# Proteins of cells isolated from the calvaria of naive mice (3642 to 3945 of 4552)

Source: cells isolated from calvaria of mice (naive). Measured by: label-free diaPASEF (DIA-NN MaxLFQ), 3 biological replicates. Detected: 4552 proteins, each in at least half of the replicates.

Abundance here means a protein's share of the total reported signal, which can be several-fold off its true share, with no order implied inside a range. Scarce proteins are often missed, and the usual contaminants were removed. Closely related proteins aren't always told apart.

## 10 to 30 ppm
* Abcf3
* Abhd16a
* Abi3bp
* Acad8
* Acadsb
* Actr10
* Adhfe1
* Adi1
* Akap8
* Akr1c13
* Akt2
* Alg2
* Ano10
* Ap1g2
* Arf2
* Arid2
* Arl11
* Armc8
* Atg4b
* Aurkb
* Babam1
* Babam2
* Bcl2l1
* Bdh1
* Bicd2
* Btaf1
* Camk1
* Camk2g
* Casp8
* Cavin2
* Ccdc186
* Ccdc43
* Ccdc9
* Ccdc90b
* Cd79a
* Cd82
* Cdc16
* Cdkn2aip
* Cenpv
* Chchd2
* Chil4
* Chmp7
* Clasp2
* Clgn
* Clybl
* Cmc1
* Cnot10
* Cnot7
* Cntrl
* Commd7
* Cracr2a
* Crnkl1
* Cryzl1
* Csad
* Cstf2t
* Cstf3
* Cxxc1
* Dars2
* Dcaf7
* Dctpp1
* Ddx47
* Des
* Dhx8
* Diaph2
* Dicer1
* Dido1
* Dock7
* Dzip1
* Ebna1bp2
* Eef1e1
* Eif2b3
* Eif4g3
* Ero1b
* Exosc9
* Fahd1
* Fam234b
* Fbln5
* Fbp2
* Fbxo3
* Fcgr1
* Fcgr4
* Fli1
* Fundc2
* Fxyd5
* Gaa
* Galc
* Gata1
* Gatad2a
* Gbp9
* Gch1
* Gins3
* Gnl2
* Gnl3
* Golga5
* Gpcpd1
* Gstp1
* Gtpbp2
* H2-Eb1
* H2-T23
* Hacd3
* Haus4
* Hdac5
* Hdac6
* Hdgfl2
* Hs1bp3
* Hsd17b8
* Hsdl2
* Htt
* Hydin
* Ifi211
* Ikzf3
* Inpp5b
* Ints10
* Ipo11
* Irag2
* Irak3
* Irak4
* Irf5
* Itpr1
* Iws1
* Kgd4
* Kif22
* Kpna6/Kpna1
* Kras
* Lactb
* Larp4b
* Larp7
* Lclat1
* Luc7l
* Lyar
* Macrod1
* Map1s
* Mapk13
* Mapkapk3
* Marcks
* Marcksl1
* Mcee
* Mettl7a1
* Mff
* Mfn2
* Mob2
* Mon2
* Mpc1
* Mpig6b
* Mrpl18
* Mrpl21
* Mrpl38
* Mrpl4
* Mrpl44
* Mrps25
* Mrps34
* Mtmr10
* Mup17
* N4bp2l2
* Naa20
* Nbn
* Ncam2
* Ncbp3
* Nde1/Ndel1
* Necap1
* Nelfcd
* Nfix
* Nipsnap1
* Noc4l
* Nop10
* Npepl1
* Nqo1
* Nsun5
* Nudt16l1
* Nudt19
* Nudt2
* Numb
* Nup188
* Nup35
* Nup37
* Oard1
* Oas1a
* Odf2
* Orc1
* Osgep
* Otud4
* P4ha2
* Pak1ip1
* Pak3
* Parp3
* Pcf11
* Pcyt2
* Pdlim2
* Pelo
* Pgghg
* Phf10
* Phip
* Pi16
* Pigk
* Pih1d1
* Pik3cg
* Plau
* Pls1
* Plxna1
* Plxnc1
* Pmvk
* Polr2h
* Pon3
* Pou2f1/Pou2f2
* Ppil4
* Ppp1r10
* Ppp1r2
* Ppwd1
* Prkra
* Prpf18
* Psd4
* Psen1
* Ptcd3
* Ptpn2
* Ptprk
* Pycr2
* Q91V76 – Ester hydrolase C11orf54 homolog
* Rap2a
* Rars2
* Rbbp6
* Rbm22
* Rbm7
* Rdh11
* Rftn1
* Ric1
* Ric8a
* Rida
* Rmdn1
* Rmnd1
* Rmnd5a
* Rnasel
* Rpp30
* Rragc
* Rsad2
* Rtf2
* Sap30bp
* Scaf8
* Sco2
* Scrn2
* Sec16a
* Setd3
* Setx
* Sf3b4
* Sgsh
* Shcbp1
* Skic2
* Slc15a4
* Slc25a22
* Slc35b2
* Slc37a2
* Sltm
* Smg5
* Smpd4
* Snx4
* Soat1
* Sp140
* Spc25
* Spg21
* Spryd4
* Srsf4
* Ssu72
* Stambpl1
* Stap1
* Strbp
* Stub1
* Stx5
* Stx6
* Tamm41
* Tbc1d1
* Tbl1x
* Tgfb1
* Thap11
* Thoc1
* Thoc6
* Thyn1
* Timm10b
* Timp3
* Tmed1
* Tns1
* Trim12c
* Trim25
* Trim33
* Triobp
* Trrap
* Tsr2
* Txlna
* Uba3
* Ube2g2
* Ube4b
* Ubfd1
* Ubl3
* Ubr5
* Urm1
* Usp19
* Vav3
* Washc2
* Wdr3
* Xpo4
* Xrcc6
* Zc3h18
* Zmat2
* Znf131
* Znf638
* Zpr1